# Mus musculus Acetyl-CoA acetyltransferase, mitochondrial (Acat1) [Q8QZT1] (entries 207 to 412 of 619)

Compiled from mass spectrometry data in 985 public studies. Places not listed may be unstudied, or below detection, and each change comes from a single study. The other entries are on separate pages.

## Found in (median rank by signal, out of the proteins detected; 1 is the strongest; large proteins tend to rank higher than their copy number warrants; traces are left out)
- medial prefrontal cortex [#280 of 2400 (1 study)]
- LM3 cells [#430 of 5800 (1 study)]
- lymph node fibroblastic reticular cells [#300 of 2800 (1 study)]
- intestinal organoids [#390 of 4600 (3 studies, 250 to 520)]
- cochlea [#200 of 1300 (1 study)]
- pancreas [#300 of 2700 (5 studies, 96 to 400)]
- blood progenitor cells [#530 of 8300 (1 study)]
- oocytes and preimplantation embryos [#300 of 2600 (1 study)]
- alveolar macrophages [#370 of 4000 (1 study)]
- dentate gyrus granule cell layer [#360 of 3700 (1 study)]
- preCFU-E bone marrow progenitors [#390 of 4400 (1 study)]
- activated B cells [#530 of 7800 (2 studies, 370 to 680)]
- natural killer cells [#400 of 4600 (2 studies, 380 to 440)]
- immortalized bone marrow-derived macrophages [#400 of 4400 (5 studies, 370 to 610)]
- Hoxb8-derived macrophages [#450 of 5100 (2 studies, 440 to 450)]
- NIH-3T3 cells [#400 of 4100 (10 studies, middle half 310 to 460)]
- B16 cells [#470 of 5600 (1 study)]
- tenocytes [#500 of 6200 (1 study)]
- reticulocytes [#290 of 2000 (1 study)]
- calvarial osteoblasts [#450 of 4800 (1 study)]
- primary myoblasts [#460 of 5000 (2 studies)]
- prostate [#360 of 3100 (2 studies, 360 to 370)]
- somatosensory cortex [#100 of 250 (1 study)]
- Pfa1 cells [#420 of 4100 (1 study)]
- heart endothelial cells [#190 of 820 (1 study)]
- peritoneal exudate cells [#460 of 4700 (1 study)]
- colonic mucus [#260 of 1500 (1 study)]
- cortical projection neurons [#260 of 1400 (1 study)]
- naive CD8+ T cells [#480 of 4700 (2 studies, 280 to 670)]
- spleen [#560 of 6600 (11 studies, middle half 350 to 770)]
- macrophages [#520 of 5500 (2 studies, 310 to 740)]
- periodontal ligament [#160 of 500 (1 study)]
- Ba/F3 cells [#500 of 4900 (3 studies, 500 to 740)]
- RAW264.7 cells (Mus musculus with Streptococcus suis) [#380 of 2800 (1 study)]
- T cells [#510 of 5100 (4 studies, 250 to 930)]
- hippocampal graft (Homo sapiens with Mus musculus) [#630 of 7600 (1 study)]
- back skin dermis [#310 of 1900 (1 study)]
- colon tuft cells [#210 of 830 (1 study)]
- MutuDC cells [#580 of 6400 (1 study)]
- cortical GFP-negative cells [#460 of 3900 (2 studies, 320 to 590)]
- mammary xenograft tumor (Homo sapiens with Mus musculus) [#660 of 8100 (1 study)]
- carotid artery [#130 of 300 (1 study)]
- splenic CD4+ T cells [#300 of 1700 (1 study)]
- MEF cells [#530 of 5100 (1 study)]
- embryonic heart ventricle [#170 of 500 (1 study)]
- BV-2 cells [#580 of 6000 (5 studies, 410 to 1100)]
- BMA3.1A7 cells [#560 of 5500 (1 study)]
- CD8+ T cells [#600 of 6500 (15 studies, middle half 460 to 730)]
- bone marrow-derived dendritic cells [#400 of 2900 (2 studies, 380 to 420)]
- hepatocellular carcinoma tumor [#250 of 1100 (1 study)]
- aortic arch [#310 of 1700 (3 studies, 120 to 340)]
- Th17 cells [#520 of 4600 (2 studies, 300 to 740)]
- skin [#400 of 2600 (4 studies, 340 to 820)]
- cytotoxic T cells [#630 of 6600 (5 studies, 490 to 690)]
- neocortex [#560 of 5100 (1 study)]
- bone marrow-derived dendritic cells (Mus musculus with Murine coronavirus) [#400 of 2600 (1 study)]
- mast cells [#650 of 6600 (1 study)]
- activated T cells [#380 of 2300 (1 study)]
- ileum [#320 of 1600 (3 studies, 270 to 540)]
- AML12 cells [#520 of 4100 (3 studies, 490 to 890)]
- immortalized macrophages [#480 of 3400 (2 studies, 450 to 510)]
- cerebral microvessels [#400 of 2300 (1 study)]
- bone marrow monocytes [#540 of 4100 (1 study)]
- kidney medullary cells [#550 of 4200 (1 study)]
- ear dermis [#380 of 2000 (1 study)]
- C2C12 cells [#660 of 6100 (2 studies, 410 to 910)]
- T-cell blasts [#550 of 4100 (1 study)]
- lymph node T cells [#710 of 7000 (1 study)]
- pulmonary artery smooth muscle cells [#400 of 2200 (1 study)]
- CT26 cells [#400 of 2100 (1 study)]
- Paneth cells (Mus musculus with Salmonella enterica) [#590 of 4600 (1 study)]
- Paneth cells [#590 of 4600 (1 study)]
- leukemia stem cells [#680 of 6100 (2 studies, 520 to 840)]
- LLC cells [#680 of 5500 (1 study)]
- lung endothelial cells [#280 of 900 (1 study)]
- bone marrow pro/pre-B cells [#600 of 4200 (1 study)]
- N9 microglia [#730 of 6300 (1 study)]
- colon (Mus musculus with Citrobacter rodentium) [#640 of 4700 (1 study)]
- embryonic fibroblasts [#660 of 4800 (26 studies, middle half 500 to 810)]
- PMJ2-R cells [#180 of 370 (1 study)]
- muscle stem cells [#740 of 5900 (2 studies, 200 to 1300)]
- embryo head [#830 of 7400 (1 study)]
- feces (microbial community with Mus musculus) [#220 of 530 (2 studies, 210 to 240)]
- skeletal muscle endothelial cells [#280 of 810 (1 study)]
- podocytes [#720 of 5500 (2 studies, 420 to 1000)]
- bone marrow [#650 of 4400 (4 studies, 480 to 720)]
- renal proximal tubule cells [#450 of 2000 (1 study)]
- naive CD4+ T cells [#590 of 3500 (4 studies, 140 to 1300)]
- femur [#610 of 3700 (2 studies, 260 to 970)]
- γδT17 cells [#800 of 6100 (1 study)]
- intestinal dendritic cells [#250 of 580 (1 study)]
- neural stem cells [#620 of 3700 (4 studies, 84 to 2300)]
- AML cells [#770 of 5600 (1 study)]
- humerus [#160 of 240 (1 study)]
- B16-F10 cells [#900 of 7400 (1 study)]
- ileum (Mus musculus with Schistosoma mansoni) [#350 of 1100 (1 study)]
- activated splenocytes [#770 of 5000 (1 study)]
- Renca cells [#330 of 920 (1 study)]
- pre-B cells [#590 of 3000 (2 studies, 380 to 800)]
- pericytes [#770 of 5000 (1 study)]
- CLU177 cells [#700 of 4100 (1 study)]
- embryo [#820 of 5400 (2 studies, 71 to 1600)]
- MC3T3 cells [#250 of 480 (1 study)]
- MPC3 cells [#570 of 2500 (1 study)]
- muscle satellite cells [#590 of 2700 (1 study)]
- cecal submucosal edema [#520 of 2100 (1 study)]
- LSK hematopoietic stem and progenitor cells [#450 of 1500 (1 study)]
- Pfa1 embryonic fibroblasts [#500 of 1900 (1 study)]
- Hoxb8 progenitor cells [#800 of 4800 (1 study)]
- pelvis [#920 of 6100 (1 study)]
- bone marrow-derived macrophages [#710 of 3600 (13 studies, middle half 480 to 840)]
- spinal cord macrophages [#1100 of 8400 (1 study)]
- lung neutrophils [#760 of 4000 (2 studies, 250 to 1300)]
- RIL-175 cells [#530 of 1900 (1 study)]
- forearm bone [#980 of 6400 (1 study)]
- C2C12 myotubes [#750 of 3700 (4 studies, 240 to 1300)]
- gonadal white adipose tissue [#400 of 1000 (1 study)]
- mIMCD-3 cells [#880 of 5100 (2 studies, 850 to 910)]
- ML-1 cells [#1100 of 7000 (1 study)]
- iKras PDAC cells [#940 of 5100 (1 study)]
- tail tendon [#640 of 2300 (1 study)]
- cultured microglia [#1100 of 7000 (1 study)]
- lens [#770 of 3100 (2 studies, 690 to 850)]
- CGR8 cells [#1100 of 6000 (1 study)]
- peripheral nerve [#770 of 2900 (1 study)]
- MH22a cells [#1100 of 6300 (1 study)]
- pancreatic epithelial cells [#1100 of 5400 (1 study)]
- pancreatic cancer cells [#1300 of 7100 (1 study)]
- lung tumor-derived cells [#670 of 1800 (1 study)]
- neural progenitor cells [#800 of 2400 (3 studies, 470 to 2700)]
- cone photoreceptors [#570 of 1100 (1 study)]
- blood myeloid cells [#1300 of 6000 (1 study)]
- calvaria [#1200 of 4600 (1 study)]
- bone marrow neutrophils [#1100 of 3700 (4 studies, 510 to 1400)]
- rod photoreceptors [#580 of 1100 (1 study)]
- gastruloids [#1300 of 5000 (1 study)]
- bone marrow-derived macrophages (Mus musculus with Mycobacterium avium) [#870 of 2100 (1 study)]
- intestinal crypts [#1200 of 3800 (2 studies, 150 to 2300)]
- cornea (Mus musculus with Homo sapiens) [#570 of 830 (1 study)]
- cornea [#620 of 1000 (2 studies, 560 to 680)]
- granulosa cells [#1200 of 3200 (1 study)]
- Hepa 1-6 cells [#1600 of 6100 (2 studies, 1200 to 2100)]
- synovial fluid cells [#1200 of 3100 (1 study)]
- small cell lung cancer cells [#1600 of 5700 (1 study)]
- nucleus pulposus [#1400 of 4300 (1 study)]
- activated CD4+ T cells [#1600 of 4600 (2 studies, 1200 to 2000)]
- pancreatic cancer organoids [#1700 of 5100 (1 study)]
- head [#1900 of 5800 (1 study)]
- cerebrospinal fluid [#1000 of 1700 (2 studies, 350 to 1700)]
- monocytic MDSCs [#1100 of 1900 (1 study)]
- C2C12 myoblasts [#1000 of 1700 (1 study)]
- pancreatic ductal adenocarcinoma xenograft (Homo sapiens with Mus musculus) [#1400 of 2800 (1 study)]
- Hoxb8-derived neutrophils [#1800 of 3900 (1 study)]
- posterior presomitic mesoderm [#2500 of 7400 (1 study)]
- embryonic stem cells [#2000 of 5000 (22 studies, middle half 1800 to 2400)]
- anterior presomitic mesoderm [#2700 of 7500 (1 study)]
- saliva [#1600 of 2700 (1 study)]
- somites [#2700 of 7500 (1 study)]
- pluripotent stem cells [#2600 of 7000 (1 study)]
- retinal progenitor cells [#2400 of 4700 (1 study)]

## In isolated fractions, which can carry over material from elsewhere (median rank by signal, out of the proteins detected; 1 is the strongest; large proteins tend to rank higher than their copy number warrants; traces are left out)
- kidney, mitochondria [#10 of 1100 (2 studies, 8 to 12)]
- brown adipocytes, mitochondria [#20 of 3200 (1 study)]
- mesothelial cells, membranes [#42 of 6000 (1 study)]
- heart, decellularized extracellular matrix [#30 of 2600 (1 study)]
- liver, mitochondria [#24 of 1600 (9 studies, middle half 21 to 30)]
- kidney tubular epithelial cells, mitochondria [#31 of 1400 (1 study)]
- brown adipose tissue, mitochondria [#28 of 1100 (7 studies, 21 to 43)]
- liver, cytoplasm [#76 of 6600 (1 study)]
- prefrontal cortex, synaptic membranes [#52 of 3100 (1 study)]
- cortical neuron soma, soma [#73 of 5800 (1 study)]
- kidney, nuclear extract [#86 of 7200 (1 study)]
- liver, membranes [#65 of 3500 (1 study)]
- heart, mitochondria [#36 of 890 (15 studies, middle half 29 to 56)]
- brain, mitochondria [#62 of 2400 (3 studies, 43 to 95)]
- cerebral cortex, synaptosomes [#110 of 6400 (2 studies, 62 to 150)]
- striatum, synaptosomes [#88 of 4300 (2 studies, 80 to 97)]
- cerebellar neurons, axons [#48 of 1100 (1 study)]
- synaptosomes [#70 of 2300 (2 studies, 50 to 90)]
- liver, nuclear extract [#120 of 6500 (1 study)]
- heart left ventricle, soluble fraction [#97 of 3800 (1 study)]
- skeletal muscle, insoluble fraction [#67 of 1800 (1 study)]
- striatum, synaptic mitochondria [#51 of 1000 (1 study)]
- hippocampus, P2 membrane fraction [#88 of 2900 (1 study)]
- hippocampus, synaptosomes [#100 of 3900 (6 studies, 62 to 230)]
- skeletal muscle, mitochondria [#44 of 680 (2 studies, 34 to 55)]
- inferior colliculus, synaptosome-enriched P2 fraction [#130 of 4700 (1 study)]
- brain, mitochondrial-derived vesicles [#34 of 330 (1 study)]
- heart, integral membranes [#66 of 1100 (1 study)]
- cerebellum, synaptic membranes [#110 of 3000 (1 study)]
- hippocampus, FACS-sorted mossy fiber synaptosomes [#100 of 2400 (1 study)]
- liver, extracellular vesicles [#77 of 1400 (1 study)]
- kidney, extracted fraction [#100 of 2300 (1 study)]
- heart, membranes [#130 of 3800 (2 studies, 130 to 140)]
- hippocampus, synaptic membranes [#120 of 2900 (1 study)]
- striatum, synaptic membranes [#110 of 2700 (2 studies, 40 to 190)]
- cortical neurons, axons [#83 of 1100 (1 study)]
- striatum synaptosomes, synaptosomes [#120 of 2500 (1 study)]
- frontal cortex, synaptosomes [#140 of 3000 (1 study)]
- brain, synaptic vesicles [#150 of 3100 (1 study)]
- primary hepatocytes, insoluble fraction [#130 of 2200 (1 study)]
- bone marrow, membranes [#260 of 8500 (1 study)]
- cortical neuron neurites, neurites [#190 of 4500 (1 study)]
- brain and spinal cord, myelin [#190 of 4400 (1 study)]
- liver, nucleus [#160 of 2800 (1 study)]
- brain microvessels, microvascular fragments [#280 of 9100 (1 study)]
- forebrain, integral membranes [#150 of 1900 (1 study)]